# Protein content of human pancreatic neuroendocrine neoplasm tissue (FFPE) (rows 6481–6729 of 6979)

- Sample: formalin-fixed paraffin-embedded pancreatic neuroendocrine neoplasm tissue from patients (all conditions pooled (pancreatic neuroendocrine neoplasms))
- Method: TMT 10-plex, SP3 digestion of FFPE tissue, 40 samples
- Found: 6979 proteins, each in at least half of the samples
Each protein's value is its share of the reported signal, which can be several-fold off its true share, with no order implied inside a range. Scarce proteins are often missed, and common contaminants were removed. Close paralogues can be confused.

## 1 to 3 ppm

- ABCA13
- ABCA3
- ABLIM2
- ACP3
- ACTL6B
- ADAM22
- ADAP1
- ADM
- AFAP1L2
- AGPAT2
- ALKBH4
- ALS2
- ANKRD24
- ANKRD27
- ANKS6
- ANKZF1
- ANO1
- ARHGAP21
- ARID3A
- ART5
- ATP8A2
- ATP8B2
- BCAS1
- BLTP3A
- BRF1
- BTBD8
- BTN3A2
- C11orf52
- C1orf174
- C6orf47
- C9orf40
- CA13
- CAMK1D
- CAMK2A
- CARNMT1
- CASP4
- CCDC71L
- CCN5
- CD163L1
- CDH6
- CDK16
- CDK17
- CEP135
- CEP97
- CEPT1
- CFAP36
- CFHR5
- CHEK2
- CHPF
- CHPT1
- CKMT2
- COMMD7
- CORO2A
- CROT
- CTDSP1
- CTU2
- CYP2S1
- DACH1
- DAPK3
- DDX31
- DHCR24
- DISP2
- DNAH9
- DNMBP
- DSTYK
- DYNC2I1
- EAF2
- ECM2
- EEIG1
- EIF2AK3
- ELN
- EPHA4
- ESPN
- FAM118B
- FAM133B
- FBXL17
- FBXO21
- FBXO44
- FBXO45
- FGF1
- FLVCR1
- FMO3
- FREM3
- FRMD4A
- FURIN
- GAMT
- GDPGP1
- GFOD1
- GFPT2
- GIPC3
- GKAP1
- GOLGA7
- GPR179
- GREM1
- GUCY2C
- GYG2
- HEMGN
- HERC5
- HMCN2
- HPS3
- HVCN1
- IFIT2
- INCENP
- IRF9
- ISLR
- ITGA2B
- JUND
- KANSL1
- KATNA1
- KDM4B
- KDSR
- KIF12
- KIF9
- KLHDC4
- KMT2C
- LAMTOR5
- LMF1
- LZTS1
- MAP3K15
- MAP7D2
- MGARP
- MGP
- MICU3
- MKRN2
- MLXIPL
- MRPS33
- MT1X
- MTFMT
- MTFR1
- MTHFSD
- MTM1
- MTMR2
- MTRR
- NCKAP1L
- NDC80
- NDUFAF8
- NEURL4
- NGFR
- NOL10
- NPM2
- NPRL2
- NUDT18
- NUSAP1
- NYNRIN
- OLFM1
- OSBPL11
- PALD1
- PALMD
- PAPOLG
- PDK4
- PELI3
- PGS1
- PHKA1
- PIKFYVE
- PKIA
- PLA2G1B
- PLCD3
- PLXNC1
- PLXND1
- PNMA2
- PPBP
- PPP1R11
- PPP1R14C
- PPP4R3B
- PRKAB2
- PROCR
- PSEN2
- PTPN18
- PWWP2A
- PYGM
- PZP
- RAB20
- RAB29
- RAB3IP
- RACGAP1
- RAP2A
- RB1CC1
- RBFOX1
- RBMS2
- RBP5
- RBX1
- RCAN3
- REL
- RFX3
- RGS17
- RIN2
- RLIM
- RNF169
- RUFY2
- S100P
- SDHAF4
- SECISBP2
- SENP7
- SEPTIN3
- SERPINA6
- SETD1A
- SFRP4
- SGPP1
- SH3RF1
- SLC18B1
- SLC39A10
- SLC5A1
- SLC9A1
- SNAP91
- SNX24
- SNX29
- SNX8
- SP1
- SP4
- SPOUT1
- SSBP3
- STARD5
- STRA6
- STXBP5L
- TARBP1
- TFCP2
- TMC4
- TMEM143
- TMPPE
- TNRC6C
- TRIM14
- TRIM36
- TRIM41
- TTC9C
- TTI1
- TUFT1
- UBE2G2
- UBE2S
- UBL7
- UEVLD
- UHRF2
- ULK3
- UNC13D
- UNC93B1
- UQCC4
- USP35
- VNN1
- VSNL1
- WDR4
- WDR6
- WDR73
- WWP1
- YEATS2
- ZBTB11
- ZBTB7A
- ZNF316
- ZNF33B
- ZNF451
- ZNF483